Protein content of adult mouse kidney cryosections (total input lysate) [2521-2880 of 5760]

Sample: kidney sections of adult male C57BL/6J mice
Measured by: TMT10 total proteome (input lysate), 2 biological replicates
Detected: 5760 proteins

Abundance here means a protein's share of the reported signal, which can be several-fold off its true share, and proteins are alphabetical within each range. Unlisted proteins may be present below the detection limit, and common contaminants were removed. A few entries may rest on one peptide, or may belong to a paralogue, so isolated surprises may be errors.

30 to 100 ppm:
{"Symbol": "A0A075B5K8", "Name": "Protein Igkv1-99"}
{"Symbol": "A0A140T8K6", "Name": "60S ribosomal protein L36"}
{"Symbol": "Abcc6", "Name": "ATP-binding cassette sub-family C member 6"}
{"Symbol": "Abi2", "Name": "Abl interactor 2"}
{"Symbol": "Acap2", "Name": "Arf-GAP with coiled-coil, ANK repeat and PH domain-containing protein 2"}
{"Symbol": "Acsl4", "Name": "Long-chain-fatty-acid--CoA ligase 4"}
{"Symbol": "Actr1b", "Name": "Beta-centractin"}
{"Symbol": "Acyp2", "Name": "Acylphosphatase-2"}
{"Symbol": "Adam10", "Name": "Disintegrin and metalloproteinase domain-containing protein 10"}
{"Symbol": "Adap1", "Name": "Protein Adap1"}
{"Symbol": "Adck1", "Name": "AarF domain-containing protein kinase 1"}
{"Symbol": "Adgrf5", "Name": "Adhesion G protein-coupled receptor F5"}
{"Symbol": "Adnp", "Name": "Activity-dependent neuroprotector homeobox protein"}
{"Symbol": "Adprh", "Name": "ADP-ribosylhydrolase ARH1"}
{"Symbol": "Adprs", "Name": "ADP-ribosylhydrolase ARH3"}
{"Symbol": "Aifm3", "Name": "Apoptosis-inducing factor 3"}
{"Symbol": "Aimp1", "Name": "Aminoacyl tRNA synthase complex-interacting multifunctional protein 1"}
{"Symbol": "Akr1c12", "Name": "Aldo-keto reductase a"}
{"Symbol": "Akr1c19", "Name": "Aldo-keto reductase family 1, member C19"}
{"Symbol": "Anks4b", "Name": "Ankyrin repeat and SAM domain-containing protein 4B"}
{"Symbol": "Anp32e", "Name": "Acidic leucine-rich nuclear phosphoprotein 32 family member E"}
{"Symbol": "Anxa1", "Name": "Annexin A1"}
{"Symbol": "Aplp2", "Name": "Amyloid beta precursor like protein 2"}
{"Symbol": "Apoo", "Name": "MICOS complex subunit Mic26"}
{"Symbol": "Aqp2", "Name": "Aquaporin-2"}
{"Symbol": "Arhgef16", "Name": "Rho guanine nucleotide exchange factor 16"}
{"Symbol": "Armc6", "Name": "Armadillo repeat-containing protein 6"}
{"Symbol": "Arvcf", "Name": "Splicing regulator ARVCF"}
{"Symbol": "Ash2l", "Name": "Set1/Ash2 histone methyltransferase complex subunit ASH2"}
{"Symbol": "Asns", "Name": "Asparagine synthetase [glutamine-hydrolyzing]"}
{"Symbol": "Atl1", "Name": "Atlastin-1"}
{"Symbol": "Atox1", "Name": "Copper transport protein ATOX1"}
{"Symbol": "Atp1b3", "Name": "Sodium/potassium-transporting ATPase subunit beta-3"}
{"Symbol": "Atp5mg", "Name": "ATP synthase F(0) complex subunit g, mitochondrial"}
{"Symbol": "Atxn2l", "Name": "Ataxin-2-like protein"}
{"Symbol": "Aurkaip1", "Name": "Small ribosomal subunit protein mS38"}
{"Symbol": "BC089597", "Name": "Cis-retinol/3alpha hydroxysterol short-chain dehydrogenase-like protein"}
{"Symbol": "Bckdk", "Name": "[3-methyl-2-oxobutanoate dehydrogenase [lipoamide]] kinase, mitochondrial"}
{"Symbol": "Bcl2l13", "Name": "Bcl-2-like protein 13"}
{"Symbol": "Bcr", "Name": "Breakpoint cluster region protein"}
{"Symbol": "Bmp3", "Name": "Bone morphogenetic protein 3"}
{"Symbol": "Bpnt2", "Name": "Golgi-resident adenosine 3',5'-bisphosphate 3'-phosphatase"}
{"Symbol": "Brd3", "Name": "Bromodomain-containing protein 3"}
{"Symbol": "Brms1l", "Name": "Breast cancer metastasis-suppressor 1-like protein"}
{"Symbol": "C2cd2", "Name": "C2 domain-containing protein 2"}
{"Symbol": "Cab39l", "Name": "Calcium-binding protein 39-like"}
{"Symbol": "Casr", "Name": "Extracellular calcium-sensing receptor"}
{"Symbol": "Ccdc88a", "Name": "Girdin"}
{"Symbol": "Cd63", "Name": "CD63 antigen"}
{"Symbol": "Cd81", "Name": "CD81 antigen"}
{"Symbol": "Cdh13", "Name": "Cadherin-13"}
{"Symbol": "Cdkn2aip", "Name": "CDKN2A-interacting protein"}
{"Symbol": "Celf1", "Name": "CUG triplet repeat, RNA binding protein 1, isoform CRA_b"}
{"Symbol": "Chd2", "Name": "Chromodomain-helicase-DNA-binding protein 2"}
{"Symbol": "Chl1", "Name": "Neural cell adhesion molecule L1-like protein"}
{"Symbol": "Clcnkb", "Name": "Chloride channel protein ClC-Kb"}
{"Symbol": "Clrn3", "Name": "Clarin-3"}
{"Symbol": "Cltrn", "Name": "Collectrin"}
{"Symbol": "Cmtm3", "Name": "CKLF-like MARVEL transmembrane domain-containing protein 3"}
{"Symbol": "Cmtm4", "Name": "CKLF-like MARVEL transmembrane domain-containing protein 4"}
{"Symbol": "Cmtr1", "Name": "Cap-specific mRNA (nucleoside-2'-O-)-methyltransferase 1"}
{"Symbol": "Cnpy2", "Name": "Protein canopy homolog 2"}
{"Symbol": "Cnpy3", "Name": "Protein canopy homolog 3"}
{"Symbol": "Col12a1", "Name": "Collagen alpha-1(XII) chain"}
{"Symbol": "Col5a2", "Name": "Collagen alpha-2(V) chain"}
{"Symbol": "Coro2b", "Name": "Coronin-2B"}
{"Symbol": "Cpped1", "Name": "Serine/threonine-protein phosphatase CPPED1"}
{"Symbol": "Creld1", "Name": "Cysteine-rich with EGF-like domain protein 1"}
{"Symbol": "Csk", "Name": "Tyrosine-protein kinase CSK"}
{"Symbol": "Csnk1a1", "Name": "Casein kinase I isoform alpha"}
{"Symbol": "Ctsa", "Name": "Carboxypeptidase"}
{"Symbol": "Cxadr", "Name": "Coxsackievirus and adenovirus receptor homolog"}
{"Symbol": "Cyld", "Name": "Ubiquitin carboxyl-terminal hydrolase CYLD"}
{"Symbol": "D3YYL7", "Name": "Protein Gm10126"}
{"Symbol": "Dcaf11", "Name": "DDB1- and CUL4-associated factor 11"}
{"Symbol": "Dcakd", "Name": "Dephospho-CoA kinase domain-containing protein"}
{"Symbol": "Ddah2", "Name": "Putative hydrolase DDAH2"}
{"Symbol": "Ddx3y", "Name": "ATP-dependent RNA helicase DDX3Y"}
{"Symbol": "Derl1", "Name": "Derlin-1"}
{"Symbol": "Dgat1", "Name": "O-acyltransferase"}
{"Symbol": "Dgkb", "Name": "Diacylglycerol kinase beta"}
{"Symbol": "Dhx8", "Name": "ATP-dependent RNA helicase DHX8"}
{"Symbol": "Diaph2", "Name": "Protein diaphanous homolog 2"}
{"Symbol": "Dlg3", "Name": "Disks large homolog 3"}
{"Symbol": "Dmtn", "Name": "Dematin"}
{"Symbol": "Dnaja3", "Name": "DnaJ homolog subfamily A member 3, mitochondrial"}
{"Symbol": "Dnajb12", "Name": "DnaJ homolog subfamily B member 12"}
{"Symbol": "Dnajb6", "Name": "DnaJ homolog subfamily B member 6"}
{"Symbol": "Dnajc5", "Name": "DnaJ homolog subfamily C member 5"}
{"Symbol": "Dnajc7", "Name": "DnaJ homolog subfamily C member 7"}
{"Symbol": "Dock4", "Name": "Dedicator of cytokinesis protein 4"}
{"Symbol": "Dpp8", "Name": "Dipeptidyl peptidase 8"}
{"Symbol": "Dusp3", "Name": "Dual-specificity protein phosphatase 3"}
{"Symbol": "Dut", "Name": "Deoxyuridine 5'-triphosphate nucleotidohydrolase"}
{"Symbol": "E9PYL9", "Name": "Protein Gm10036"}
{"Symbol": "Echdc3", "Name": "Enoyl-CoA hydratase domain-containing protein 3, mitochondrial"}
{"Symbol": "Efr3b", "Name": "Protein EFR3 homolog B"}
{"Symbol": "Ei24", "Name": "Etoposide induced 2.4 mRNA"}
{"Symbol": "Eif2s2", "Name": "Eif2s2 protein"}
{"Symbol": "Eif3m", "Name": "Eukaryotic translation initiation factor 3 subunit M"}
{"Symbol": "Elob", "Name": "Elongin-B"}
{"Symbol": "Emc2", "Name": "ER membrane protein complex subunit 2"}
{"Symbol": "Emilin1", "Name": "EMILIN-1"}
{"Symbol": "Eml3", "Name": "Echinoderm microtubule-associated protein-like 3"}
{"Symbol": "Eps8l2", "Name": "Epidermal growth factor receptor kinase substrate 8-like protein 2"}
{"Symbol": "Ergic3", "Name": "Endoplasmic reticulum-Golgi intermediate compartment protein 3"}
{"Symbol": "Eva1a", "Name": "Protein eva-1 homolog A"}
{"Symbol": "Evc", "Name": "Ellis-van Creveld syndrome protein homolog"}
{"Symbol": "F11r", "Name": "Junctional adhesion molecule A"}
{"Symbol": "Far1", "Name": "Fatty acyl-CoA reductase 1"}
{"Symbol": "Fcsk", "Name": "L-fucose kinase"}
{"Symbol": "Fhod1", "Name": "FH1/FH2 domain-containing protein 1"}
{"Symbol": "Fkbp3", "Name": "Peptidyl-prolyl cis-trans isomerase"}
{"Symbol": "Fmnl1", "Name": "Formin-like 1, isoform CRA_c"}
{"Symbol": "Fmr1", "Name": "Fragile X messenger ribonucleoprotein 1"}
{"Symbol": "Fxr1", "Name": "Fragile X mental retardation syndrome-related protein 1"}
{"Symbol": "Fxr2", "Name": "Fragile X mental retardation syndrome-related protein 2"}
{"Symbol": "Gbp2", "Name": "Guanylate-binding protein 2"}
{"Symbol": "Gde1", "Name": "Glycerophosphodiester phosphodiesterase 1"}
{"Symbol": "Gigyf2", "Name": "PERQ amino acid-rich with GYF domain-containing protein 2"}
{"Symbol": "Gipc1", "Name": "PDZ domain-containing protein GIPC1"}
{"Symbol": "Gipc2", "Name": "PDZ domain-containing protein GIPC2"}
{"Symbol": "Git1", "Name": "ARF GTPase-activating protein GIT1"}
{"Symbol": "Git2", "Name": "ARF GTPase-activating protein GIT2"}
{"Symbol": "Glb1l2", "Name": "Beta-galactosidase"}
{"Symbol": "Glo1", "Name": "Lactoylglutathione lyase"}
{"Symbol": "Glyr1", "Name": "Putative oxidoreductase GLYR1"}
{"Symbol": "Gm2a", "Name": "GM2 ganglioside activator protein"}
{"Symbol": "Gmpr2", "Name": "GMP reductase 2"}
{"Symbol": "Gnai1", "Name": "Guanine nucleotide-binding protein G(i) subunit alpha-1"}
{"Symbol": "Golga4", "Name": "Golgin subfamily A member 4"}
{"Symbol": "Gpam", "Name": "Glycerol-3-phosphate acyltransferase 1, mitochondrial"}
{"Symbol": "Gpld1", "Name": "Glycosylphosphatidylinositol specific phospholipase D1"}
{"Symbol": "Gramd1b", "Name": "GRAM domain-containing protein 1B"}
{"Symbol": "Grb2", "Name": "Growth factor receptor-bound protein 2"}
{"Symbol": "Grin2a", "Name": "Glutamate receptor ionotropic, NMDA 2A"}
{"Symbol": "Grpel1", "Name": "GrpE protein homolog 1, mitochondrial"}
{"Symbol": "Gsdmd", "Name": "Gasdermin-D"}
{"Symbol": "Gsto1", "Name": "Glutathione S-transferase omega-1"}
{"Symbol": "Gys1", "Name": "Glycogen [starch] synthase, muscle"}
{"Symbol": "Hacd3", "Name": "Very-long-chain (3R)-3-hydroxyacyl-CoA dehydratase 3"}
{"Symbol": "Hars2", "Name": "Histidine--tRNA ligase, mitochondrial"}
{"Symbol": "Hcls1", "Name": "Hematopoietic lineage cell-specific protein"}
{"Symbol": "Hdhd2", "Name": "Haloacid dehalogenase-like hydrolase domain-containing protein 2"}
{"Symbol": "Heatr3", "Name": "HEAT repeat-containing protein 3"}
{"Symbol": "Hebp1", "Name": "Heme binding protein 1"}
{"Symbol": "Hgs", "Name": "Hepatocyte growth factor-regulated tyrosine kinase substrate"}
{"Symbol": "Hmgn2", "Name": "Non-histone chromosomal protein HMG-17"}
{"Symbol": "Hmox2", "Name": "Heme oxygenase 2"}
{"Symbol": "Hook3", "Name": "Protein Hook homolog 3"}
{"Symbol": "Hpn", "Name": "Serine protease hepsin"}
{"Symbol": "Hspa13", "Name": "Heat shock 70 kDa protein 13"}
{"Symbol": "Hspa14", "Name": "Heat shock 70 kDa protein 14"}
{"Symbol": "Hspa2", "Name": "Heat shock-related 70 kDa protein 2"}
{"Symbol": "Icam1", "Name": "Intercellular adhesion molecule 1"}
{"Symbol": "Ifih1", "Name": "Interferon-induced helicase C domain-containing protein 1"}
{"Symbol": "Ighg3", "Name": "Protein Ighg3"}
{"Symbol": "Ighv1-81", "Name": "Protein Ighv1-81"}
{"Symbol": "Ilkap", "Name": "Integrin-linked kinase-associated serine/threonine phosphatase 2C"}
{"Symbol": "Insr", "Name": "Insulin receptor"}
{"Symbol": "Ints1", "Name": "Integrator complex subunit 1"}
{"Symbol": "Ist1", "Name": "IST1 homolog"}
{"Symbol": "Isyna1", "Name": "Inositol-3-phosphate synthase 1"}
{"Symbol": "Jam3", "Name": "Junctional adhesion molecule C"}
{"Symbol": "Kank1", "Name": "KN motif and ankyrin repeat domains 1"}
{"Symbol": "Kbtbd11", "Name": "Kelch repeat and BTB domain-containing protein 11"}
{"Symbol": "Klhdc4", "Name": "Kelch domain-containing protein 4"}
{"Symbol": "Kpna3", "Name": "Importin subunit alpha-4"}
{"Symbol": "Larp7", "Name": "La-related protein 7"}
{"Symbol": "Lmf1", "Name": "Lipase maturation factor 1"}
{"Symbol": "Lmf2", "Name": "Lipase maturation factor 2"}
{"Symbol": "Lpgat1", "Name": "Acyl-CoA:lysophosphatidylglycerol acyltransferase 1"}
{"Symbol": "Lpin1", "Name": "Phosphatidate phosphatase LPIN1"}
{"Symbol": "Lrrc8c", "Name": "Volume-regulated anion channel subunit LRRC8C"}
{"Symbol": "Lsg1", "Name": "Large subunit GTPase 1 homolog"}
{"Symbol": "Lsr", "Name": "Lipolysis-stimulated lipoprotein receptor"}
{"Symbol": "Lypla1", "Name": "Acyl-protein thioesterase 1"}
{"Symbol": "Map1s", "Name": "Microtubule-associated protein 1S"}
{"Symbol": "Map3k5", "Name": "Mitogen-activated protein kinase kinase kinase 5"}
{"Symbol": "Mapk3", "Name": "Mitogen-activated protein kinase"}
{"Symbol": "Mapre1", "Name": "Microtubule-associated protein RP/EB family member 1"}
{"Symbol": "Mapre2", "Name": "Microtubule-associated protein RP/EB family member 2"}
{"Symbol": "Med4", "Name": "Mediator of RNA polymerase II transcription subunit 4"}
{"Symbol": "Mertk", "Name": "Tyrosine-protein kinase Mer"}
{"Symbol": "Mettl7a1", "Name": "MCG20149, isoform CRA_a"}
{"Symbol": "Mien1", "Name": "Migration and invasion enhancer 1"}
{"Symbol": "Mms19", "Name": "MMS19 nucleotide excision repair protein homolog"}
{"Symbol": "Mob1b", "Name": "MOB kinase activator 1B"}
{"Symbol": "Mrpl39", "Name": "Large ribosomal subunit protein mL39"}
{"Symbol": "Mtmr1", "Name": "Myotubularin-related protein 1"}
{"Symbol": "Mtmr9", "Name": "Myotubularin-related protein 9"}
{"Symbol": "Mtus1", "Name": "Microtubule-associated tumor suppressor 1 homolog"}
{"Symbol": "Mtx1", "Name": "Metaxin-1"}
{"Symbol": "Naalad2", "Name": "N-acetylated alpha-linked acidic dipeptidase 2, isoform CRA_a"}
{"Symbol": "Nck1", "Name": "SH2/SH3 adapter protein Nck1"}
{"Symbol": "Ndst1", "Name": "Bifunctional heparan sulfate N-deacetylase/N-sulfotransferase 1"}
{"Symbol": "Ndufa11", "Name": "NADH dehydrogenase [ubiquinone] 1 alpha subcomplex subunit 11"}
{"Symbol": "Ndufa3", "Name": "NADH dehydrogenase [ubiquinone] 1 alpha subcomplex subunit 3"}
{"Symbol": "Neo1", "Name": "Neogenin"}
{"Symbol": "Nif3l1", "Name": "NIF3-like protein 1"}
{"Symbol": "Nit1", "Name": "Nitrilase homolog 1"}
{"Symbol": "Nop2", "Name": "Probable 28S rRNA (cytosine-C(5))-methyltransferase"}
{"Symbol": "Nufip2", "Name": "FMR1-interacting protein NUFIP2"}
{"Symbol": "Nup88", "Name": "Nuclear pore complex protein Nup88"}
{"Symbol": "Nup98", "Name": "Nuclear pore complex protein Nup98-Nup96"}
{"Symbol": "Oga", "Name": "Protein O-GlcNAcase"}
{"Symbol": "Oprl1", "Name": "Nociceptin receptor"}
{"Symbol": "Osbpl9", "Name": "Oxysterol-binding protein-related protein 9"}
{"Symbol": "Osgep", "Name": "Probable tRNA N6-adenosine threonylcarbamoyltransferase"}
{"Symbol": "Otub1", "Name": "Ubiquitin thioesterase OTUB1"}
{"Symbol": "Oxsm", "Name": "3-oxoacyl-[acyl-carrier-protein] synthase, mitochondrial"}
{"Symbol": "Pank4", "Name": "4'-phosphopantetheine phosphatase"}
{"Symbol": "Papss1", "Name": "Bifunctional 3'-phosphoadenosine 5'-phosphosulfate synthase 1"}
{"Symbol": "Parp14", "Name": "Protein mono-ADP-ribosyltransferase PARP14"}
{"Symbol": "Parvb", "Name": "Beta-parvin"}
{"Symbol": "Pcyox1l", "Name": "Prenylcysteine oxidase 1-like"}
{"Symbol": "Pdcd4", "Name": "Programmed cell death protein 4"}
{"Symbol": "Pde12", "Name": "2',5'-phosphodiesterase 12"}
{"Symbol": "Pdp1", "Name": "MCG54027, isoform CRA_a"}
{"Symbol": "Pds5a", "Name": "Sister chromatid cohesion protein PDS5 homolog A"}
{"Symbol": "Pelp1", "Name": "Proline-, glutamic acid- and leucine-rich protein 1"}
{"Symbol": "Pex16", "Name": "Peroxisomal membrane protein PEX16"}
{"Symbol": "Pfkfb1", "Name": "6-phosphofructo-2-kinase/fructose-2,6-bisphosphatase 1"}
{"Symbol": "Pigr", "Name": "Polymeric immunoglobulin receptor"}
{"Symbol": "Pigt", "Name": "GPI-anchor transamidase component PIGT"}
{"Symbol": "Pik3ap1", "Name": "Phosphoinositide 3-kinase adapter protein 1"}
{"Symbol": "Pik3c3", "Name": "Phosphatidylinositol 3-kinase catalytic subunit type 3"}
{"Symbol": "Pik3r1", "Name": "Phosphatidylinositol 3-kinase regulatory subunit alpha"}
{"Symbol": "Plcg1", "Name": "Phosphoinositide phospholipase C"}
{"Symbol": "Pld3", "Name": "5'-3' exonuclease PLD3"}
{"Symbol": "Plin3", "Name": "Perilipin-3"}
{"Symbol": "Plin4", "Name": "Perilipin-4"}
{"Symbol": "Plxna1", "Name": "Plexin-A1"}
{"Symbol": "Pmm2", "Name": "Phosphomannomutase"}
{"Symbol": "Pnpo", "Name": "Pyridoxine-5'-phosphate oxidase"}
{"Symbol": "Pold1", "Name": "DNA polymerase delta catalytic subunit"}
{"Symbol": "Ppl", "Name": "Periplakin"}
{"Symbol": "Ppp1r21", "Name": "Protein phosphatase 1 regulatory subunit 21"}
{"Symbol": "Prkar1a", "Name": "cAMP-dependent protein kinase type I-alpha regulatory subunit"}
{"Symbol": "Prkdc", "Name": "DNA-dependent protein kinase catalytic subunit"}
{"Symbol": "Prpf3", "Name": "U4/U6 small nuclear ribonucleoprotein Prp3"}
{"Symbol": "Prpf38b", "Name": "Pre-mRNA-splicing factor 38B"}
{"Symbol": "Prps1l3", "Name": "Protein Prps1l3"}
{"Symbol": "Prpsap1", "Name": "MCG6846, isoform CRA_c"}
{"Symbol": "Psmb1", "Name": "Proteasome subunit beta type-1"}
{"Symbol": "Psmb3", "Name": "Proteasome subunit beta type"}
{"Symbol": "Pycr2", "Name": "Pyrroline-5-carboxylate reductase"}
{"Symbol": "Pyroxd2", "Name": "Pyridine nucleotide-disulfide oxidoreductase domain-containing protein 2"}
{"Symbol": "Q8VE95", "Name": "UPF0598 protein C8orf82 homolog"}
{"Symbol": "Rab12", "Name": "Ras-related protein Rab-12"}
{"Symbol": "Rab32", "Name": "RAB32, member RAS oncogene family"}
{"Symbol": "Rab5a", "Name": "Ras-related protein Rab-5A"}
{"Symbol": "Rabgap1", "Name": "Rab GTPase-activating protein 1"}
{"Symbol": "Rad23b", "Name": "UV excision repair protein RAD23 homolog B"}
{"Symbol": "Ranbp1", "Name": "Ran-specific GTPase-activating protein"}
{"Symbol": "Rap1b", "Name": "RAS related protein 1b"}
{"Symbol": "Rapgef2", "Name": "Rap guanine nucleotide exchange factor 2"}
{"Symbol": "Rasal1", "Name": "RasGAP-activating-like protein 1"}
{"Symbol": "Raver1", "Name": "Ribonucleoprotein PTB-binding 1"}
{"Symbol": "Rbm10", "Name": "RNA-binding protein 10"}
{"Symbol": "Relch", "Name": "Protein 2310035C23Rik"}
{"Symbol": "Ren1", "Name": "Renin-1"}
{"Symbol": "Rhbdf1", "Name": "Inactive rhomboid protein 1"}
{"Symbol": "Ripk1", "Name": "Receptor-interacting serine/threonine-protein kinase 1"}
{"Symbol": "Rmnd1", "Name": "Required for meiotic nuclear division protein 1 homolog"}
{"Symbol": "Rpap3", "Name": "RNA polymerase II-associated protein 3"}
{"Symbol": "Rph3a", "Name": "Rabphilin-3A"}
{"Symbol": "Rps21", "Name": "Small ribosomal subunit protein eS21"}
{"Symbol": "Rps26", "Name": "Small ribosomal subunit protein eS26"}
{"Symbol": "S100g", "Name": "Protein S100-G"}
{"Symbol": "Saraf", "Name": "Store-operated calcium entry-associated regulatory factor"}
{"Symbol": "Sbno1", "Name": "Protein strawberry notch homolog 1"}
{"Symbol": "Scaf1", "Name": "Splicing factor, arginine/serine-rich 19"}
{"Symbol": "Sccpdh", "Name": "Saccharopine dehydrogenase-like oxidoreductase"}
{"Symbol": "Sco1", "Name": "Protein SCO1 homolog, mitochondrial"}
{"Symbol": "Sel1l", "Name": "Protein sel-1 homolog 1"}
{"Symbol": "Sel1l3", "Name": "Protein sel-1 homolog 3"}
{"Symbol": "Serpina1b", "Name": "Alpha-1-antitrypsin 1-2"}
{"Symbol": "Serpind1", "Name": "Heparin cofactor 2"}
{"Symbol": "Sestd1", "Name": "SEC14 domain and spectrin repeat-containing protein 1"}
{"Symbol": "Setd7", "Name": "Histone-lysine N-methyltransferase SETD7"}
{"Symbol": "Sh3bgrl3", "Name": "SH3 domain-binding glutamic acid-rich-like protein 3"}
{"Symbol": "Sh3gl1", "Name": "Endophilin-A2"}
{"Symbol": "Slc12a9", "Name": "Solute carrier family 12 member 9"}
{"Symbol": "Slc13a3", "Name": "Solute carrier family 13 member 3"}
{"Symbol": "Slc16a10", "Name": "Monocarboxylate transporter 10"}
{"Symbol": "Slc17a6", "Name": "Solute carrier family 17 (Sodium-dependent inorganic phosphate cotransporter), member 6, isoform CRA_a"}
{"Symbol": "Slc22a23", "Name": "Solute carrier family 22 member 23"}
{"Symbol": "Slc33a1", "Name": "Acetyl-coenzyme A transporter 1"}
{"Symbol": "Slc6a20a", "Name": "Transporter"}
{"Symbol": "Slc6a8", "Name": "Transporter"}
{"Symbol": "Slc9a3r2", "Name": "Na(+)/H(+) exchange regulatory cofactor NHE-RF"}
{"Symbol": "Slco1a5", "Name": "Solute carrier organic anion transporter family member 1A5"}
{"Symbol": "Smap", "Name": "Small acidic protein"}
{"Symbol": "Snap47", "Name": "Synaptosomal-associated protein 47"}
{"Symbol": "Sncg", "Name": "Gamma-synuclein"}
{"Symbol": "Snrpa", "Name": "U1 small nuclear ribonucleoprotein A"}
{"Symbol": "Snw1", "Name": "SNW domain-containing protein 1"}
{"Symbol": "Sorbs3", "Name": "Vinexin"}
{"Symbol": "Specc1l", "Name": "Cytospin-A"}
{"Symbol": "Spg20", "Name": "Spartin"}
{"Symbol": "Src", "Name": "Proto-oncogene tyrosine-protein kinase Src"}
{"Symbol": "Srgap2", "Name": "SLIT-ROBO Rho GTPase-activating protein 2"}
{"Symbol": "Srm", "Name": "Spermidine synthase"}
{"Symbol": "St13", "Name": "Hsc70-interacting protein"}
{"Symbol": "Stk39", "Name": "STE20/SPS1-related proline-alanine-rich protein kinase"}
{"Symbol": "Stom", "Name": "Stomatin"}
{"Symbol": "Stoml2", "Name": "Stomatin-like protein 2, mitochondrial"}
{"Symbol": "Strbp", "Name": "Spermatid perinuclear RNA-binding protein"}
{"Symbol": "Strip1", "Name": "Striatin-interacting protein 1"}
{"Symbol": "Stx12", "Name": "Syntaxin-12"}
{"Symbol": "Stx16", "Name": "Syntaxin-16"}
{"Symbol": "Syt12", "Name": "Synaptotagmin XII"}
{"Symbol": "Tanc2", "Name": "Protein TANC2"}
{"Symbol": "Taok1", "Name": "non-specific serine/threonine protein kinase"}
{"Symbol": "Tap2", "Name": "Antigen peptide transporter 2"}
{"Symbol": "Tapt1", "Name": "Transmembrane anterior posterior transformation protein 1"}
{"Symbol": "Tax1bp1", "Name": "Tax1-binding protein 1 homolog"}
{"Symbol": "Tbk1", "Name": "Serine/threonine-protein kinase TBK1"}
{"Symbol": "Tcirg1", "Name": "V-type proton ATPase subunit a"}
{"Symbol": "Tdrd7", "Name": "Tudor domain-containing protein 7"}
{"Symbol": "Tmed5", "Name": "Transmembrane emp24 domain-containing protein 5"}
{"Symbol": "Tmem106b", "Name": "Transmembrane protein 106B"}
{"Symbol": "Tmem192", "Name": "Transmembrane protein 192"}
{"Symbol": "Tmem208", "Name": "Transmembrane protein 208"}
{"Symbol": "Tmem245", "Name": "Transmembrane protein 245"}
{"Symbol": "Tmem43", "Name": "Transmembrane protein 43"}
{"Symbol": "Tnfaip8", "Name": "Tumor necrosis factor alpha-induced protein 8"}
{"Symbol": "Tns3", "Name": "Tensin-3"}
{"Symbol": "Tnxb", "Name": "Protein Tnxb"}
{"Symbol": "Tom1l2", "Name": "TOM1-like protein 2"}
{"Symbol": "Tomm40l", "Name": "Mitochondrial import receptor subunit TOM40B"}
{"Symbol": "Tpd52", "Name": "Tumor protein D52"}
{"Symbol": "Tpk1", "Name": "Thiamine pyrophosphokinase 1"}
{"Symbol": "Tpt1", "Name": "Translationally-controlled tumor protein"}
{"Symbol": "Tsc1", "Name": "Hamartin"}
{"Symbol": "Tsc2", "Name": "Tuberin"}
{"Symbol": "Tsn", "Name": "RNA-binding protein"}
{"Symbol": "Ttyh2", "Name": "Protein tweety homolog 2"}
{"Symbol": "Uba5", "Name": "Ubiquitin-like modifier-activating enzyme 5"}
{"Symbol": "Ube2d3", "Name": "Ubiquitin-conjugating enzyme E2 D3"}
{"Symbol": "Ube2l3", "Name": "Ubiquitin-conjugating enzyme E2 L3"}
{"Symbol": "Ube2z", "Name": "Ubiquitin-conjugating enzyme E2 Z"}
{"Symbol": "Ube4a", "Name": "Ubiquitin conjugation factor E4 A"}
{"Symbol": "Ublcp1", "Name": "Ubiquitin-like domain-containing CTD phosphatase 1"}
{"Symbol": "Usp25", "Name": "Ubiquitin carboxyl-terminal hydrolase 25"}
{"Symbol": "Vac14", "Name": "Protein VAC14 homolog"}
{"Symbol": "Vps16", "Name": "Vacuolar protein sorting 16 (Yeast)"}
{"Symbol": "Vps39", "Name": "Vam6/Vps39-like protein"}
{"Symbol": "Wasf1", "Name": "Actin-binding protein WASF1"}
{"Symbol": "Wdr82", "Name": "MCG19514, isoform CRA_a"}
{"Symbol": "Wdr91", "Name": "WD repeat-containing protein 91"}
{"Symbol": "Wfs1", "Name": "Wolframin"}
{"Symbol": "Wwox", "Name": "WW domain-containing oxidoreductase"}
{"Symbol": "Xrcc6", "Name": "X-ray repair cross-complementing protein 6"}
{"Symbol": "Xrn1", "Name": "5'-3' exoribonuclease 1"}
{"Symbol": "Yy1", "Name": "Transcriptional repressor protein YY1"}
{"Symbol": "Zc3hav1", "Name": "Zinc finger CCCH-type antiviral protein 1"}
{"Symbol": "Zcchc6", "Name": "Terminal uridylyltransferase 7"}
{"Symbol": "Znf22", "Name": "Zinc finger protein 22"}